**Plasma membrane calcium-transporting ATPase 4 (Atp2b4), Mus musculus**

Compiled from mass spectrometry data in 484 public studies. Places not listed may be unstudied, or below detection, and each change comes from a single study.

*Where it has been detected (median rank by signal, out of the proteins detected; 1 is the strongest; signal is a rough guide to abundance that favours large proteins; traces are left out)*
sperm  rank 66 of 4200 (3 studies, 65 to 86)
liver endothelial cells  rank 140 of 4100 (1 study)
intestinal smooth muscle  rank 89 of 960 (1 study)
medial prefrontal cortex  rank 170 of 2400 (1 study)
liver sinusoidal endothelial cells  rank 340 of 6500 (1 study)
prefrontal cortex  rank 380 of 5600 (4 studies, 230 to 560)
superior mesenteric artery  rank 250 of 2400 (1 study)
gonadal white adipose tissue  rank 170 of 1000 (1 study)
thoracic aorta  rank 480 of 7900 (1 study)
nucleus pulposus  rank 390 of 4300 (1 study)
cerebral cortex  rank 490 of 4500 (15 studies, middle half 280 to 610)
thalamus  rank 550 of 5200 (2 studies, 350 to 760)
gonadal white adipocytes  rank 700 of 7600 (1 study)
cortex  rank 410 of 2500 (5 studies, 340 to 730)
aortic root  rank 430 of 2400 (1 study)
cecum  rank 570 of 4200 (1 study)
brain  rank 590 of 4400 (44 studies, middle half 390 to 890)
rod photoreceptors  rank 290 of 1100 (1 study)
subcutaneous adipose tissue  rank 700 of 6200 (2 studies, 480 to 930)
cortical astrocytes  rank 720 of 6500 (1 study)
circle of Willis  rank 590 of 4000 (1 study)
visceral adipose tissue  rank 770 of 6300 (2 studies, 570 to 980)
stomach  rank 880 of 7700 (3 studies, 720 to 930)
γδT17 cells  rank 780 of 6100 (1 study)
striatum  rank 780 of 5100 (9 studies, middle half 490 to 1500)
hypothalamus  rank 710 of 3900 (9 studies, middle half 600 to 810)
aorta  rank 690 of 3600 (5 studies, 350 to 930)
testis  rank 850 of 5200 (9 studies, middle half 500 to 1300)
hippocampus  rank 790 of 4200 (44 studies, middle half 540 to 1100)
epididymal white adipose tissue  rank 850 of 4800 (5 studies, 110 to 1400)
round spermatids  rank 960 of 6100 (2 studies, 820 to 1100)
cortico-hippocampal neurons  rank 760 of 3800 (1 study)
Purkinje cells  rank 640 of 2600 (1 study)
corpus callosum  rank 880 of 5100 (2 studies, 870 to 900)
mixed forebrain culture  rank 730 of 3300 (1 study)
aortic arch  rank 560 of 1900 (2 studies, 310 to 810)
cerebral microvessels  rank 620 of 2300 (1 study)
paw skin  rank 1100 of 6900 (2 studies)
reticulocytes  rank 580 of 2000 (1 study)
large intestine  rank 1100 of 7300 (1 study)
colon  rank 770 of 3300 (12 studies, middle half 580 to 1100)
frontal cortex  rank 890 of 4200 (3 studies, 470 to 1000)
nucleus accumbens  rank 580 of 1700 (4 studies, 180 to 720)
forebrain  rank 990 of 4700 (2 studies, 460 to 1500)
gonadal adipose tissue  rank 1200 of 6400 (1 study)
motor cortex  rank 680 of 2100 (1 study)
dentate gyrus  rank 930 of 3800 (2 studies, 760 to 1100)
middle cerebral artery  rank 510 of 1100 (1 study)
kidney cortex  rank 670 of 1800 (1 study)
abscess interface (Mus musculus with Staphylococcus aureus)  rank 750 of 2200 (1 study)
intestinal villus  rank 530 of 1000 (1 study)
small mesenteric artery  rank 560 of 1100 (1 study)
Th17 cells  rank 1200 of 4600 (2 studies, 1100 to 1200)
medial forebrain bundle  rank 670 of 1500 (1 study)
back skin dermis  rank 760 of 1900 (1 study)
Th2 cells  rank 1500 of 7200 (2 studies, 750 to 2300)
subcutaneous white adipose tissue  rank 1400 of 6100 (3 studies, 970 to 1500)
cerebellum  rank 1400 of 5700 (8 studies, middle half 1300 to 1400)
retina  rank 1200 of 4400 (13 studies, middle half 1000 to 1500)
caudate putamen  rank 700 of 1500 (1 study)
colon (Mus musculus with Citrobacter rodentium)  rank 1300 of 4700 (1 study)
forepaw  rank 1100 of 3500 (1 study)
sciatic nerve  rank 1500 of 6400 (5 studies, 1200 to 2600)
right atrium  rank 1400 of 5500 (2 studies, 1400 to 1500)
adipose tissue  rank 1500 of 6500 (1 study)
primary neurons  rank 1800 of 9200 (1 study)
back skin  rank 1200 of 3600 (1 study)
brainstem  rank 1400 of 5000 (2 studies, 1200 to 1500)
ventral tegmental area  rank 1100 of 3200 (1 study)
spermatogonia  rank 1700 of 7300 (1 study)
lung  rank 1500 of 5700 (16 studies, middle half 1200 to 1800)
skin  rank 1500 of 5400 (2 studies, 1100 to 1900)
ear dermis  rank 910 of 2000 (1 study)
diaphragm  rank 1600 of 6100 (1 study)
astrocytes  rank 1700 of 6800 (2 studies, 1000 to 2400)
spinal cord  rank 1200 of 3300 (3 studies, 830 to 1400)
olfactory bulb  rank 1300 of 3600 (3 studies, 390 to 2000)
dorsal root ganglion  rank 1900 of 7900 (3 studies, 1400 to 2200)
kidney tubules  rank 1700 of 6100 (2 studies, 1400 to 2000)
brain endothelial cells  rank 1400 of 4300 (5 studies, 930 to 2200)
natural killer cells  rank 1500 of 4600 (2 studies, 740 to 2300)
MIN6 cells  rank 2000 of 8300 (1 study)
cortical neurons  rank 1600 of 5400 (6 studies, 480 to 3400)
ventral mesencephalon  rank 870 of 1500 (1 study)
jejunum  rank 1700 of 5400 (3 studies, 1100 to 2300)
prostate  rank 1300 of 3100 (2 studies, 1200 to 1400)
spermatocytes  rank 1900 of 7000 (1 study)
left atrium  rank 1700 of 5300 (2 studies, 1600 to 1900)
kidney abscess (Mus musculus with Staphylococcus aureus)  rank 1100 of 2100 (1 study)
tendon  rank 1300 of 3000 (2 studies, 1200 to 1500)
C2C12 myotubes  rank 1800 of 5400 (2 studies, 1300 to 2300)
cytotoxic T cells  rank 2000 of 6600 (5 studies, 1700 to 2200)
cecal submucosal edema  rank 1100 of 2100 (1 study)
neural retina  rank 2000 of 6200 (2 studies, 1600 to 2400)
forebrain excitatory neurons  rank 1700 of 4700 (1 study)
cardiac outflow tract  rank 2000 of 6200 (1 study)
preMegE bone marrow progenitors  rank 1700 of 4200 (1 study)
spleen  rank 2200 of 7500 (9 studies, middle half 1800 to 3400)
activated T cells  rank 1200 of 2300 (1 study)
kidney glomerulus  rank 2400 of 8800 (1 study)
hematopoietic progenitor cells  rank 2100 of 6600 (1 study)
cultured hippocampal neurons  rank 1700 of 4400 (1 study)
heart left ventricle  rank 1900 of 5000 (3 studies, 1400 to 2500)
hippocampal neurons  rank 2300 of 7300 (2 studies, 2100 to 2600)
glomerular endothelial cells  rank 1700 of 4000 (1 study)
glomeruli  rank 2700 of 9700 (1 study)
Hoxb8-FL cells  rank 1400 of 2600 (1 study)
osteoclasts  rank 1600 of 3400 (1 study)
small intestine  rank 2200 of 6000 (2 studies, 2100 to 2200)
blood basophils  rank 1700 of 3700 (1 study)
pancreatic islets  rank 2400 of 7200 (4 studies, 1900 to 3600)
dentate gyrus granule cell layer  rank 1700 of 3700 (1 study)
E0771 cells  rank 2200 of 6000 (1 study)
ovary  rank 2400 of 6900 (2 studies, 2400 to 2500)
late 1-cell embryo  rank 2100 of 5200 (2 studies, 2000 to 2200)
calvarial osteoblasts  rank 2100 of 4800 (1 study)
kidney  rank 2300 of 5700 (21 studies, middle half 1500 to 2400)
late 2-cell embryo  rank 2200 of 5200 (2 studies)
glomerulus  rank 2200 of 5100 (4 studies, 1800 to 3800)
intestine  rank 2700 of 7600 (3 studies, 1700 to 3200)
brown adipose tissue  rank 2200 of 4700 (7 studies, 990 to 3600)
skeletal muscle  rank 2200 of 4600 (5 studies, 930 to 3400)
right ventricle  rank 2300 of 4900 (3 studies, 1700 to 3100)
lung tumor  rank 2400 of 5500 (1 study)
cortical thymic epithelial cells  rank 1800 of 2900 (1 study)
liver-recruited macrophages  rank 2300 of 4600 (1 study)
T cells  rank 2900 of 7400 (1 study)
thymus  rank 3100 of 7900 (2 studies, 1600 to 4500)
pelvis  rank 2700 of 6100 (1 study)
ileum  rank 2100 of 3600 (2 studies, 720 to 3500)
femur  rank 2900 of 6200 (1 study)
bone marrow  rank 3200 of 7600 (2 studies, 2100 to 4300)
RAW264.7 cells  rank 2700 of 5500 (2 studies, 2200 to 3200)
cardiomyocytes  rank 2800 of 5800 (2 studies, 2100 to 3500)
cortical cultures (Mus musculus with Human alphaherpesvirus 1)  rank 2400 of 4100 (1 study)
embryo head  rank 3300 of 7400 (1 study)
forearm bone  rank 3000 of 6400 (1 study)
cortical cultures  rank 2500 of 4200 (1 study)
heart  rank 2600 of 4700 (18 studies, middle half 990 to 3000)
fibroblasts  rank 3500 of 7900 (1 study)
distal colon  rank 3000 of 6000 (1 study)
mini-oocytes  rank 3100 of 6000 (1 study)
CD8+ T cells  rank 3200 of 6600 (7 studies, 1700 to 4300)
fetal liver HSPCs  rank 2300 of 3300 (1 study)
CD4+ T cells  rank 3400 of 7100 (3 studies, 2600 to 3700)
cortical GFP-negative cells  rank 2700 of 4700 (1 study)
soleus muscle  rank 2800 of 4800 (3 studies, 2600 to 3300)
preCFU-E bone marrow progenitors  rank 2700 of 4400 (1 study)
embryonic fibroblasts  rank 3300 of 6600 (8 studies, middle half 2800 to 4100)
quadriceps muscle  rank 2800 of 4700 (2 studies, 2700 to 2900)
left ventricle  rank 2900 of 4900 (4 studies, 1800 to 3200)
microglia  rank 3200 of 6000 (3 studies, 2700 to 3300)
proximal colon  rank 3200 of 5900 (1 study)
NIH-3T3 cells  rank 3300 of 6200 (2 studies, 2400 to 4200)
AML12 cells  rank 2700 of 4100 (1 study)
midbrain  rank 3000 of 5100 (1 study)
bone marrow-derived macrophages  rank 3300 of 6100 (3 studies, 1900 to 3800)
Neuro-2a cells  rank 3800 of 7200 (2 studies, 3300 to 4400)
C2C12 cells  rank 3500 of 6100 (2 studies, 3400 to 3600)
liver  rank 3500 of 5900 (30 studies, middle half 2400 to 4100)
calvaria  rank 3000 of 4600 (1 study)
primary myoblasts  rank 3500 of 6000 (1 study)
spinal cord macrophages  rank 4200 of 8400 (1 study)
blood progenitor cells  rank 4300 of 8300 (1 study)
pancreas  rank 4100 of 7400 (2 studies, 3300 to 5000)
lymph node T cells  rank 4100 of 7000 (1 study)
hippocampal graft (Homo sapiens with Mus musculus)  rank 4300 of 7600 (1 study)
leukemia stem cells  rank 4000 of 6100 (2 studies, 2200 to 5700)
blood myeloid cells  rank 4000 of 6000 (1 study)
lung fibroblasts  rank 4400 of 7100 (1 study)
ML-1 cells  rank 4900 of 7100 (1 study)

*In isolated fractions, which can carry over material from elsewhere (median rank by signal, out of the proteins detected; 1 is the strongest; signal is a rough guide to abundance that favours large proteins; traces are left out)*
forebrain, integral membranes  rank 66 of 1900 (1 study)
striatum, synaptosomes  rank 160 of 7800 (1 study)
urinary bladder, integral membranes  rank 80 of 1800 (1 study)
cerebral cortex, synaptic membranes  rank 88 of 1100 (1 study)
brain, membranes  rank 170 of 3900 (3 studies, 160 to 380)
brain, synaptoneurosomes  rank 210 of 4300 (1 study)
hippocampus, autophagic vesicles  rank 160 of 1800 (1 study)
brain, synaptosomes  rank 170 of 1800 (1 study)
prefrontal cortex, synaptic membranes  rank 250 of 3100 (1 study)
hippocampus, synaptic membranes  rank 240 of 2900 (1 study)
cerebral cortex, synaptoneurosomes  rank 350 of 5500 (2 studies, 280 to 410)
testis, extracellular vesicles  rank 110 of 500 (1 study)
M1 myeloid leukemia cells, cell surface  rank 150 of 800 (1 study)
cerebral cortex, synaptosomes  rank 480 of 8100 (1 study)
lung, extracellular vesicles  rank 320 of 2600 (1 study)
frontal cortex, synaptosomes  rank 340 of 2800 (1 study)
lung, integral membranes  rank 310 of 2200 (1 study)
brain, extracellular vesicles  rank 280 of 1700 (4 studies, 240 to 460)
heart, mitochondria  rank 320 of 2000 (1 study)
E0771 LM2 cells, plasma membrane  rank 410 of 3300 (1 study)
striatum, synaptic membranes  rank 400 of 2700 (2 studies, 330 to 470)
adipocytes, extracellular vesicles  rank 320 of 1800 (1 study)
synaptosomes  rank 410 of 2300 (2 studies, 390 to 420)
hippocampus, synaptosomes  rank 590 of 4000 (4 studies, 290 to 940)
spleen, integral membranes  rank 450 of 2200 (1 study)
striatum synaptosomes, synaptosomes  rank 480 of 2500 (1 study)
retina, membranes  rank 630 of 4200 (1 study)
T-cell blasts, exosomes  rank 570 of 3100 (1 study)
intestine, integral membranes  rank 450 of 1900 (1 study)
brain, synaptic vesicles  rank 610 of 3100 (1 study)
cerebellum, synaptic membranes  rank 610 of 3000 (1 study)
brain, mitochondria  rank 550 of 2400 (3 studies, 550 to 560)
hippocampus, P2 membrane fraction  rank 620 of 2900 (1 study)
inferior colliculus, synaptosome-enriched P2 fraction  rank 800 of 4700 (1 study)
brain, myelin  rank 480 of 1600 (1 study)
T-cell blasts, T-cell immunological synaptosomes  rank 760 of 3300 (1 study)
bone marrow, membranes  rank 1200 of 8500 (1 study)
tail tendon, soluble fraction  rank 760 of 2600 (1 study)
cerebral cortex, cytosol  rank 1400 of 8200 (1 study)
brain and spinal cord, myelin  rank 1200 of 4400 (1 study)
heart, membranes  rank 1300 of 4900 (1 study)
gonadal white adipocytes, culture medium  rank 1900 of 6900 (1 study)

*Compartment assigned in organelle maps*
plasma membrane  liver

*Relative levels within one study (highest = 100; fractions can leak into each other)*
glomerular endothelial cells 100, mesangial cells 19
brain 100, kidney 23, liver 19
intestinal smooth muscle 100, intestinal villus 11, intestinal crypt (Paneth cell-enriched) 9
cerebral cortex 100, hippocampus 33, cerebellum 27
brain 100, kidney 23, liver 15
brain 100, stomach 65, gonadal adipose tissue 48, large intestine 47, down to heart 15
dorsal spinal cord 100, paw skin 69, sciatic nerve 60, dorsal root ganglion 36
frontal cortex 100, olfactory bulb 60, hippocampus 56, septum 54, down to cerebellum 17

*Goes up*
brain of C57BL/6J mice; 4 weeks vs 1 week of age: 2.3x (n=9)
mouse C2C12 myoblast cells; Psme3 siRNA vs control luciferase siRNA: 1.6x (n=2)
C2C12 mouse myotubes; sorafenib vs DMSO: 1.6x (n=3)
46C mouse embryonic stem cells; 2i + LIF medium vs serum + LIF medium: 3.3x (n=2)
cultured mouse keratinocytes co-cultured with dermal fibroblasts; Foxn1 overexpression vs GFP control, both in hypoxia: 1.6x
mouse oocytes and preimplantation embryos; late 1-cell embryo vs MII oocyte: 1.5x (n=3)
Lin-negative leukemia stem cells sorted from spleens of leukemic mice; Slc6a6 (TauT) knockout vs wild type: 1.5x (n=5)
cytoplasmic fraction of livers from 3-month-old C57BL/6 mice; hepatocyte-specific Atg7 knockout vs control: 1.7x
cytoplasmic fraction of livers from 3-month-old C57BL/6 mice; hepatocyte Atg7 knockout with p62 S351A vs control: 1.9x
cultured primary mouse mast cells; IgE and IL-33 vs untreated: 1.5x (n=4)
mouse MH22a hepatoma cells; tirapazamine-resistant subline (kept in 5 µM tirapazamine) vs parental line: 1.7x (n=3)
oocyte-like cells (mini-oocytes) induced in culture from mouse embryonic stem cells vs fully grown oocytes collected from ovaries of mice; 4F mini-oocytes (day 21) vs in vivo fully grown oocytes: 1.9x (n=3)
primary myoblasts isolated from mouse gastrocnemius muscle and expanded in culture; ERK inhibitor (24 h) vs DMSO: 8.2x (n=3)
sorted male germ cells from mouse testis; zygotene vs leptotene spermatocytes: 1.7x (n=3)

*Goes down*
adipocyte-derived extracellular vesicles from epididymal white adipose tissue of male C57BL/6J mice, isolated by ultracentrifugation; obese vs lean mice, ultracentrifugation-isolated AdEVs: 2.3x (n=4)
adipocyte-derived extracellular vesicles from epididymal white adipose tissue of male C57BL/6J mice, isolated by size-exclusion chromatography; obese vs lean mice, SEC-isolated AdEVs: 4.6x (n=4)
anti-CD3-activated CD8 T cells from spleens of OT-I/Cas9 mice, expanded in culture; Tmed10 knockout vs non-targeting control sgRNA: 1.6x (n=6)
decellularized extracellular matrix of colon from mice; DSS colitis day 10 vs healthy: 2.1x (n=5)
mouse embryonic fibroblasts and early iPSC colonies during reprogramming with Yamanaka factors; CYLD-deficient vs wild-type, day 4 of reprogramming: 1.9x (n=3)
mouse embryonic fibroblasts and early iPSC colonies during reprogramming with Yamanaka factors; day 3 vs day 0 of reprogramming, wild-type: 1.9x (n=3)
mouse embryonic stem cells (E14TG2a) differentiated towards epiblast-like cells; 48 h of epiblast-like cell induction vs untreated: 1.8x (n=4)
mouse embryonic stem cells (E14TG2a) differentiated towards epiblast-like cells; 72 h of epiblast-like cell induction vs untreated: 2.8x (n=4)
epididymal visceral white adipose tissue of mice; 8 weeks high-fat diet vs 8 weeks regular chow: 2.9x (n=5)
epididymal visceral white adipose tissue of mice; 4 weeks high-fat diet then 4 weeks chow vs 8 weeks regular chow: 2.6x (n=5)
cranial motor neurons induced from mouse embryonic stem cells; cyclopiazonic acid (36 h) vs untreated: 1.7x (n=2)
medium conditioned for 24 h by gonadal white adipose tissue adipocytes from high-fat-diet-fed mice; medium from Atg7 knockout adipocytes vs medium from wild type adipocytes, both on high-fat diet: 2.5x (n=4)
mouse iKras pancreatic ductal adenocarcinoma cells; Kras G12D induction (doxycycline 24 h) vs uninduced: 3.1x (n=2)
intestinal epithelial cells isolated from the colon of mice; wild-type Citrobacter rodentium infection vs uninfected: 1.3x (n=2)
kidney of adult mice; unilateral ureteral obstruction vs sham operation: quantified only in Sham (n=5)
leukemia stem cell-enriched GFP+Kit+ bone marrow cells from mice transplanted with LSK cells transduced with an oncogene; AML1-ETO-driven vs MLL-AF9-driven leukemia: 2x (n=4)
livers of adult female mice after 24 h fasting; hepatocyte Tsc1 knockout with RagA GTP vs wild type: 1.8x (n=4)
liver of Ldlr-deficient mice; high-fat diet vs regular chow diet, 6 months: 1.6x (n=6)
lung of adult C57BL/6J mice; bleomycin (21 days) vs PBS, in wild type: 1.4x (n=3)
mouse macrophages in culture; Neisseria OMVs (50 µg/mL, 24 h) vs PBS: 2.5x (n=3)
allograft tumors of mouse melanoma cells grown in C57BL/6 mice; Ndufs4 knockout vs non-targeting control: 1.3x (n=4)
YFP-high sorted Purkinje neurons of mice; Mfn2 knockout vs control, at 8 weeks: 1.9x (n=3)
back skin of adult mice; imiquimod with vehicle gel vs vehicle gel only: 1.9x (n=6)
sperm from the cauda epididymis of 8-week-old male mice; Tmem232 knockout vs wild type: 1.7x (n=3)
sorted male germ cells from mouse testis; early pachytene vs zygotene spermatocytes: 1.8x (n=3)
spleen of C57BL/6J mice; 4 weeks vs 1 week of age: 1.8x (n=10)
subcutaneous white adipose tissue of male C57BL/6J mice; cold (5 °C) vs thermoneutral (30 °C), 3 weeks: 1.5x (n=5)
superior mesenteric artery of 14-week-old mice; smooth muscle-specific LRP1 knockout vs wild type: 2.8x (n=4)
in vitro differentiated Th17 T cells from mouse; Stat3 S727 mutant vs wild type: 5.8x (n=4)
visceral white adipose tissue of adult male C57BL/6 mice; high-fat diet vs control diet: 2x (n=6)

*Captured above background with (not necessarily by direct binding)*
streptavidin pull-downs of biotinylated proteins from isolated cortical blood vessels of adult mice with astrocyte-specific AAV expression; astrocyte TurboID endfoot pull-down vs tdTomato control pull-down, both PBS-injected: 2.2x (n=3)
streptavidin pull-downs of biotinylated proteins from brain of adult mice; Nex-TurboID vs wild type without TurboID: 2.1x (n=3)
anti-mCherry immunoprecipitates from lentivirally transduced primary cortical neurons of mouse embryos cultured in vitro; β17-mCherry pull-down vs mCherry alone: 2.1x (n=4)
sciatic nerve axoplasm of mice, pulled down with biotinylated RNA; B2 SINE 3' fragment RNA pull-down vs biotin-only pull-down: 2.3x (n=3)

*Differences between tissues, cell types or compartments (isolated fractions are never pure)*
Mus musculus; brain capillary fraction vs whole brain lysate: 1.8x lower (n=4)
Mus musculus; isolated brain endothelial cells vs full brain tissue: 3x lower (n=4)
Mus musculus synaptic membranes; cerebellum vs hippocampus, males: 2.4x lower (n=4)
Mus musculus; cerebellum vs frontal cortex: 5.3x lower (n=8)
Mus musculus; dentate gyrus granule cells vs CA pyramidal cells: 7.8x higher (n=2)
Mus musculus; dorsal spinal cord vs dorsal root ganglia: 2.8x higher (n=6)
Mus musculus; cranial vs spinal motor neurons, both untreated at 0 h: 1.8x higher (n=2)
Mus musculus; hippocampus vs cerebral cortex: 4.4x lower (n=16)
laser-capture microdissected regions of mouse small intestine; crypt region (Paneth cell-enriched) vs smooth muscle: 10x lower (n=3)
Mus musculus; kidney vs brain: 4.3x lower (n=2)
Mus musculus; liver vs brain: 5.1x lower (n=2)
Mus musculus; liver vs brain: 6.7x lower (n=2)
Mus musculus nuclear extract; lung vs liver, ZT10: 7.7x higher (n=3)
Mus musculus; mesangial cells vs endothelial cells: 5x lower (n=5)
Mus musculus; podocytes vs endothelial cells: 2.1x lower (n=5)
Mus musculus; preCFU-E vs preMegE, both wild type: 2.9x lower (n=3)
heart tissue of mice; right atrium vs right ventricle: 1.6x higher (n=3)
Mus musculus T-cell blasts; TIS vs parental cell lysate: 43x higher (n=3)
Mus musculus T-cell blasts; exosomes vs parental cell lysate: 94x higher (n=3)
Mus musculus T-cell blasts; TIS vs parental cell lysate: 77x higher (n=3)
Mus musculus T-cell blasts; exosomes vs parental cell lysate: 51x higher (n=3)
soleus muscle of mice, dissected into parts; tendon vs central muscle: 6.3x higher (n=4)
soleus muscle of mice, dissected into parts; tendon vs muscle-tendon junction: 4.1x higher (n=4)

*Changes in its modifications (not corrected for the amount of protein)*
S1071 phosphorylation (Q6Q477): isolated pancreatic islets of mice; norepinephrine (30 min) vs untreated: 1.5x higher (n=3)
S329 phosphorylation (Q6Q477): mouse 3T3-L1 adipocytes differentiated in culture; dexamethasone vs untreated, both unstimulated: 1.5x lower (n=4)
S329 phosphorylation (Q6Q477): mouse Ba/F3 cells expressing FLT3-ITD with the insertion in the juxtamembrane domain; quizartinib (24 h) vs untreated: 2.1x higher (n=4)
S329 phosphorylation (Q6Q477): ULK1/ULK2 double knockout mouse embryonic fibroblasts; HBSS starvation (1 h) vs fed DMEM, in ULK1-re-expressing cells: 1.5x higher (n=5)